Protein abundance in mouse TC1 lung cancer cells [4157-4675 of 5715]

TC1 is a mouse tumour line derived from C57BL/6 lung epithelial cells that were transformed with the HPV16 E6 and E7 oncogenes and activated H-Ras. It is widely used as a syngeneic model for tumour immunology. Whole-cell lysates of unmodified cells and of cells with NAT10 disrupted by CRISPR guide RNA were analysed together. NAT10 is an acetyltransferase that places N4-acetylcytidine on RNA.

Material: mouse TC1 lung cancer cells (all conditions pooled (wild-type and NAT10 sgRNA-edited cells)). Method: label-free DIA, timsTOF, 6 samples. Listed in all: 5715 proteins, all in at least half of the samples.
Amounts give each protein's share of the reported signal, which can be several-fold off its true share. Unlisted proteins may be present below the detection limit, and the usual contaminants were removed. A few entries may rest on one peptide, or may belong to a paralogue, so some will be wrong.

rank	symbol	abundance (ppm)	seen in
4157	Q8WUR0	23	6/6
4158	Aldh4a1	23	6/6
4159	Tefm	23	6/6
4160	Fancd2	23	6/6
4161	Alg9	23	5/6
4162	Adam17	23	6/6
4163	Scd1	23	6/6
4164	Polr2k	23	4/6
4165	Oxsm	23	3/6
4166	Arhgef7	23	6/6
4167	Fam118b	23	6/6
4168	Racgap1	23	6/6
4169	Trim33	23	6/6
4170	Peak1	23	6/6
4171	Csk	23	6/6
4172	Htt	23	6/6
4173	Dis3l	23	4/6
4174	Bnip1	23	6/6
4175	Cdk17	23	6/6
4176	Clp1	23	6/6
4177	Pms1	23	6/6
4178	Yipf4	23	5/6
4179	Ggh	23	6/6
4180	Agpat5	23	6/6
4181	Tarbp2	23	6/6
4182	Ugt2b1	23	3/6
4183	Txndc15	23	6/6
4184	Phldb1	23	6/6
4185	Trappc13	23	6/6
4186	Gtpbp3	23	4/6
4187	Ddx55	23	6/6
4188	Cert1	23	6/6
4189	Ergic2	23	6/6
4190	Lias	23	6/6
4191	Aurka	23	6/6
4192	Lhpp	22	6/6
4193	Fhip2a	22	6/6
4194	Nfxl1	22	6/6
4195	Tmed3	22	6/6
4196	Slc30a6	22	6/6
4197	Dnajc17	22	6/6
4198	Eif4ebp1	22	6/6
4199	Agpat4	22	6/6
4200	Timm17b	22	6/6
4201	Abhd12	22	6/6
4202	Rex1bd	22	6/6
4203	Mrpl54	22	5/6
4204	Fitm2	22	4/6
4205	Nudt12	22	6/6
4206	Hexim1	22	6/6
4207	Actr8	22	6/6
4208	Ppp1r2	22	6/6
4209	Specc1l	22	6/6
4210	Atg5	22	6/6
4211	Prkrip1	22	6/6
4212	Jund	22	6/6
4213	Nsmce2	22	6/6
4214	Polk	22	6/6
4215	Piezo1	22	6/6
4216	Ggct	22	5/6
4217	Heatr6	22	6/6
4218	Snx7	22	6/6
4219	Wtap	22	6/6
4220	Orc2	22	6/6
4221	Nme7	22	6/6
4222	Cntnap1	22	6/6
4223	Wdr54	22	6/6
4224	Tbc1d20	22	5/6
4225	Pwwp3a	22	5/6
4226	Il10rb	22	6/6
4227	Pi4k2a	22	6/6
4228	Wwox	22	6/6
4229	Rbm6	22	6/6
4230	Sardh	22	6/6
4231	Ascc2	22	6/6
4232	Hypk	22	6/6
4233	Atg13	22	5/6
4234	Dnajc1	22	6/6
4235	Hgh1	22	6/6
4236	Crot	22	6/6
4237	Golga2	22	6/6
4238	Emc4	22	6/6
4239	Cnot7	22	6/6
4240	Nkrf	22	6/6
4241	Vps41	22	6/6
4242	Cxxc1	22	6/6
4243	Nsun4	22	6/6
4244	Cwc27	22	6/6
4245	Rictor	22	6/6
4246	Synj1	22	6/6
4247	Tln2	22	6/6
4248	Wdr89	22	6/6
4249	Znf771	22	6/6
4250	Cnnm4	22	6/6
4251	Appl2	22	6/6
4252	Ago3	22	5/6
4253	Ints2	22	5/6
4254	Baiap2l1	22	6/6
4255	Mkln1	22	6/6
4256	Kif13a	22	5/6
4257	Mkrn2	22	6/6
4258	Aldh1l2	22	3/6
4259	Tbc1d25	22	4/6
4260	Guf1	21	6/6
4261	Rbm27	21	6/6
4262	Slc25a20	21	6/6
4263	Hmgn5	21	6/6
4264	Sbf1	21	6/6
4265	Arb2a	21	6/6
4266	Paxip1	21	6/6
4267	Afap1	21	6/6
4268	Cdca8	21	5/6
4269	Ppm1l	21	6/6
4270	Adar	21	6/6
4271	Trappc6b	21	5/6
4272	Nsmce1	21	5/6
4273	Mmgt1	21	5/6
4274	Usp8	21	6/6
4275	Tars3	21	6/6
4276	Ttc21b	21	6/6
4277	Ttf2	21	6/6
4278	Aar2	21	6/6
4279	Gstz1	21	6/6
4280	Mtif3	21	5/6
4281	Aim2	21	6/6
4282	Arxes1/Arxes2	21	6/6
4283	Cpe	21	6/6
4284	Usp34	21	6/6
4285	Siva1	21	3/6
4286	Tdp2	21	6/6
4287	Epm2aip1	21	3/6
4288	Col6a1	21	6/6
4289	Uchl3	21	6/6
4290	Mpdu1	21	6/6
4291	Srfbp1	21	6/6
4292	Pol	21	6/6
4293	Cnot11	21	6/6
4294	Polr3f	21	6/6
4295	Echdc3	21	6/6
4296	Zc3h13	21	6/6
4297	Haus4	21	6/6
4298	Naga	21	6/6
4299	N4bp1	21	6/6
4300	Phax	21	6/6
4301	Pomgnt1	21	4/6
4302	Ergic3	21	6/6
4303	Mrm1	21	6/6
4304	Mapk12	21	6/6
4305	Paxbp1	21	6/6
4306	Fgd3	21	5/6
4307	Rnf40	21	6/6
4308	Bcl10	21	6/6
4309	Cab39l	21	6/6
4310	Ndufaf3	21	5/6
4311	Rsf1	21	6/6
4312	Smc5	21	6/6
4313	Taf6l	21	6/6
4314	Zfp971	21	5/6
4315	Pnpo	21	6/6
4316	Parg	21	6/6
4317	Fech	21	6/6
4318	Tatdn1	21	6/6
4319	Ttc4	21	6/6
4320	Cbll1	21	5/6
4321	Otud6b	21	6/6
4322	Gsta4	21	4/6
4323	DSCC1	21	6/6
4324	Hacd3	21	6/6
4325	Exoc8	21	6/6
4326	Pafah2	21	6/6
4327	Pex16	21	6/6
4328	Rsrc2	21	4/6
4329	Pcif1	21	6/6
4330	Fchsd2	20	6/6
4331	Ddrgk1	20	5/6
4332	Virma	20	6/6
4333	Pgm2l1	20	6/6
4334	Katnb1	20	6/6
4335	Drosha	20	6/6
4336	Gcc2	20	6/6
4337	Tcf25	20	3/6
4338	Tor2a	20	6/6
4339	Diaph3	20	6/6
4340	Tmem59	20	5/6
4341	Dync2i1	20	5/6
4342	H2-Q9	20	6/6
4343	Atg7	20	6/6
4344	Alg11	20	6/6
4345	Adat1	20	6/6
4346	Lgals9	20	6/6
4347	Vps4a	20	6/6
4348	Ccdc134	20	6/6
4349	Ntan1	20	6/6
4350	Syvn1	20	6/6
4351	Setdb1	20	6/6
4352	Ralgapa1	20	4/6
4353	Helz2	20	6/6
4354	Zmym2	20	6/6
4355	Atr	20	6/6
4356	Ccdc6	20	6/6
4357	Qrich1	20	6/6
4358	Hip1r	20	6/6
4359	Commd5	20	5/6
4360	Bptf	20	6/6
4361	Gng5	20	4/6
4362	Sec61a2	20	6/6
4363	Mindy1	20	6/6
4364	Gtf2a2	20	6/6
4365	Abhd16a	20	6/6
4366	Dpp9	20	6/6
4367	Tpx2	20	6/6
4368	Atp6v1g1	20	6/6
4369	Mfsd1	20	5/6
4370	Ggact	20	6/6
4371	Pank2	20	6/6
4372	Nrm	20	4/6
4373	Dctpp1	20	6/6
4374	Tollip	20	6/6
4375	Il1rap	20	6/6
4376	Golga7	20	6/6
4377	Bloc1s3	20	6/6
4378	Rab24	20	6/6
4379	Trip11	20	6/6
4380	Znf451	20	6/6
4381	Ccdc9	20	6/6
4382	Stard13	20	6/6
4383	Rftn2	20	6/6
4384	Acot2	20	6/6
4385	Max	20	6/6
4386	Med15	20	6/6
4387	Tax1bp1	20	6/6
4388	Ndufb7	20	6/6
4389	Dpm3	20	6/6
4390	Nherf1	20	5/6
4391	Mlh1	20	6/6
4392	Haus6	20	6/6
4393	Custos	20	3/6
4394	Wdr59	20	6/6
4395	Ncam1	20	6/6
4396	Naa38	20	5/6
4397	Dyrk1a	20	6/6
4398	Agap1	20	5/6
4399	Setd1a	20	6/6
4400	Bub1	20	4/6
4401	Tbcel	20	6/6
4402	Pusl1	20	6/6
4403	Fbxo30	20	6/6
4404	Bckdk	19	4/6
4405	Rhot2	19	6/6
4406	Slc38a1	19	6/6
4407	Med28	19	4/6
4408	Bbx	19	6/6
4409	Med16	19	6/6
4410	Dhx40	19	6/6
4411	Kcnab2	19	6/6
4412	Cox17	19	6/6
4413	Pan3	19	5/6
4414	Ep400	19	6/6
4415	Usp32	19	6/6
4416	Khdc4	19	6/6
4417	Stx18	19	6/6
4418	Gtse1	19	6/6
4419	Nelfe	19	6/6
4420	Fmc1	19	6/6
4421	Hs1bp3	19	6/6
4422	Coq5	19	6/6
4423	Os9	19	6/6
4424	Sfxn2	19	6/6
4425	Ralgapb	19	6/6
4426	Wdr44	19	6/6
4427	Ankmy2	19	6/6
4428	Abtb3	19	4/6
4429	Vps53	19	6/6
4430	Sfr1	19	5/6
4431	Mettl21A	19	6/6
4432	Mocs2	19	6/6
4433	Vti1a	19	6/6
4434	Emsy	19	6/6
4435	Tnfaip2	19	6/6
4436	Gtf2a1	19	6/6
4437	Recql	19	6/6
4438	Gtf2h2	19	6/6
4439	Nuf2	19	6/6
4440	Map3k4	19	6/6
4441	Nat2	19	6/6
4442	Nufip2	19	6/6
4443	Nanp	19	6/6
4444	Mau2	19	6/6
4445	Rpap2	19	5/6
4446	Niban1	19	3/6
4447	Fbxl15	19	6/6
4448	Tacc3	19	6/6
4449	Arhgap22	19	4/6
4450	Dcaf5	19	6/6
4451	Crat	19	5/6
4452	Rnf14	19	6/6
4453	Thy1	19	3/6
4454	Rcn3	19	6/6
4455	Brpf1	19	5/6
4456	Upf3b	19	6/6
4457	Wdr91	19	6/6
4458	Alkbh3	19	6/6
4459	Zmiz1	19	5/6
4460	Otulin	19	6/6
4461	Dgke	19	5/6
4462	Atg16l1	19	6/6
4463	Dhrs7	19	3/6
4464	Elac1	19	4/6
4465	Wdfy3	19	6/6
4466	Golph3l	19	5/6
4467	Bod1l	19	6/6
4468	Eef1akmt2	19	6/6
4469	Ggps1	19	6/6
4470	Slc11a2	19	6/6
4471	Washc1	19	6/6
4472	Aida	19	5/6
4473	Ak5	19	5/6
4474	Rufy3	19	5/6
4475	Mars2	19	6/6
4476	Sec16a	19	6/6
4477	Patz1	19	5/6
4478	Arpc1a	19	5/6
4479	Ell	19	6/6
4480	Tia1	19	6/6
4481	Mettl5	19	6/6
4482	Nsun6	19	6/6
4483	Lrrc14	19	5/6
4484	Ccdc127	19	4/6
4485	Gm56451	19	6/6
4486	Cdk5rap1	19	6/6
4487	Dzip3	19	6/6
4488	Fmnl3	19	5/6
4489	Trim16	19	5/6
4490	Pus7l	19	6/6
4491	Col16a1	19	6/6
4492	Slc12a7	19	6/6
4493	Txnrd2	19	6/6
4494	Rad17	18	6/6
4495	Zcchc10	18	6/6
4496	Iqsec1	18	6/6
4497	Gps2	18	6/6
4498	Dda1	18	5/6
4499	L3mbtl3	18	6/6
4500	Trdmt1	18	6/6
4501	Rcn2	18	6/6
4502	Usp38	18	6/6
4503	Zmat3	18	5/6
4504	Trmt1l	18	6/6
4505	Trmu	18	6/6
4506	Nucb1	18	6/6
4507	Wls	18	6/6
4508	Mtmr1	18	6/6
4509	Tspan9	18	6/6
4510	Coa6	18	6/6
4511	Exoc2	18	6/6
4512	Ifi30	18	5/6
4513	Cdc26	18	6/6
4514	Capn6	18	6/6
4515	Rmdn1	18	6/6
4516	Dph5	18	6/6
4517	Snip1	18	6/6
4518	Znf346	18	5/6
4519	Trub1	18	5/6
4520	Mad2l1bp	18	5/6
4521	Arap1	18	6/6
4522	Q3U6N9	18	5/6
4523	Abhd6	18	4/6
4524	Sos1	18	6/6
4525	Galnt1	18	6/6
4526	Slc12a9	18	6/6
4527	Eif1ad	18	6/6
4528	Sapcd2	18	3/6
4529	Terf1	18	6/6
4530	Mapre3	18	5/6
4531	Ppp2r2d	18	4/6
4532	Fstl1	18	6/6
4533	Twist1	18	5/6
4534	Ano6	18	6/6
4535	Rabep2	18	6/6
4536	Ston1	18	6/6
4537	Elovl5	18	6/6
4538	Cdan1	18	6/6
4539	Rtkn	18	6/6
4540	Magohb	18	6/6
4541	Smad3	18	4/6
4542	Thg1l	18	6/6
4543	Pou2f1	18	6/6
4544	Gpatch4	18	6/6
4545	Kif1b	18	6/6
4546	Cmip	18	4/6
4547	Wdr45	18	6/6
4548	Chm	18	6/6
4549	Taok3	18	5/6
4550	Urgcp	18	6/6
4551	Ltbp3	18	3/6
4552	Itpr1	18	6/6
4553	Pop5	18	6/6
4554	Pcbd2	18	6/6
4555	Nptxr	18	6/6
4556	Tmem131	18	6/6
4557	Q5XFZ0	18	6/6
4558	Gfer	18	6/6
4559	Zfp871	18	6/6
4560	Sestd1	18	6/6
4561	Cdkn2b	18	6/6
4562	Bet1	18	5/6
4563	Smcr8	18	6/6
4564	Surf2	18	6/6
4565	Tom1l2	18	6/6
4566	Gng2	18	6/6
4567	Tbc1d9b	18	6/6
4568	Dnajc5	17	5/6
4569	Palm	17	6/6
4570	Smarcal1	17	6/6
4571	Usp3	17	6/6
4572	Polr3k	17	6/6
4573	Wfs1	17	6/6
4574	Mex3d	17	6/6
4575	Scamp4	17	6/6
4576	Znf687	17	6/6
4577	Mapk7	17	6/6
4578	Osbpl1a	17	5/6
4579	Gatd1	17	6/6
4580	Glce	17	6/6
4581	Sap30	17	6/6
4582	Mpg	17	6/6
4583	Colec12	17	6/6
4584	Kif18b/Kif18a	17	4/6
4585	Man1a1	17	6/6
4586	Znf787	17	6/6
4587	Kras	17	6/6
4588	Cplane2	17	4/6
4589	Polr2l	17	6/6
4590	Mgst3	17	6/6
4591	Tbc1d5	17	6/6
4592	Cirbp	17	6/6
4593	Mrps18b	17	6/6
4594	Cdh2	17	3/6
4595	Ring1	17	6/6
4596	Q9CRC3	17	4/6
4597	Cers5	17	6/6
4598	Klra4	17	6/6
4599	Elf2	17	6/6
4600	Dusp12	17	6/6
4601	Ror2	17	6/6
4602	Rps19bp1	17	5/6
4603	Chd3	17	6/6
4604	Ints14	17	6/6
4605	Polr3c	17	6/6
4606	Ubr3	17	5/6
4607	Arfgap3	17	6/6
4608	Oard1	17	6/6
4609	Usp12	17	6/6
4610	Ncor2	17	5/6
4611	Tcam1	17	3/6
4612	Dido1	17	6/6
4613	Kif20a	17	6/6
4614	Pdpr	17	6/6
4615	Bmp2k	17	5/6
4616	Lsm5	17	6/6
4617	Kctd17	17	6/6
4618	Aen	17	5/6
4619	Fastkd5	17	6/6
4620	Fam210a	17	6/6
4621	Dvl3	17	5/6
4622	Lactb	17	6/6
4623	Snx8	17	5/6
4624	Rps6ka5	17	6/6
4625	Taf2	17	6/6
4626	Fahd1	17	6/6
4627	Adarb1	17	6/6
4628	Stat5b	17	6/6
4629	Agfg2	17	4/6
4630	Iap	17	4/6
4631	Stim1	17	6/6
4632	Acbd5	17	5/6
4633	Atf7ip	17	6/6
4634	Stau2	17	5/6
4635	Mob3a	17	5/6
4636	Mtrf1l	17	6/6
4637	Wdr41	17	6/6
4638	Fbxl8	17	5/6
4639	Mtg1	17	6/6
4640	Xiap	17	5/6
4641	Ripor1	17	6/6
4642	Tmem87a	17	6/6
4643	Ctnnal1	17	6/6
4644	Slc5a6	16	4/6
4645	Gpam	16	6/6
4646	Scaf4	16	6/6
4647	Sipa1l1	16	5/6
4648	Tab1	16	6/6
4649	Gde1	16	5/6
4650	Twnk	16	6/6
4651	Uxt	16	5/6
4652	Rabgap1l	16	4/6
4653	Hdac3	16	6/6
4654	Haus8	16	6/6
4655	Dnajc25	16	6/6
4656	Qsox2	16	6/6
4657	Ccnd2	16	4/6
4658	Mia2	16	6/6
4659	Lrch4	16	5/6
4660	Zfp91	16	6/6
4661	Frrs1	16	6/6
4662	Lsm14b	16	6/6
4663	Ears2	16	6/6
4664	Dffa	16	5/6
4665	Mycbp2	16	6/6
4666	Ptcd1	16	6/6
4667	Noct	16	5/6
4668	Cbl	16	6/6
4669	Wdr7	16	6/6
4670	Ubac2	16	6/6
4671	Thap11	16	6/6
4672	Tfdp1	16	6/6
4673	Znf280c	16	6/6
4674	Clcc1	16	5/6
4675	Reln	16	4/6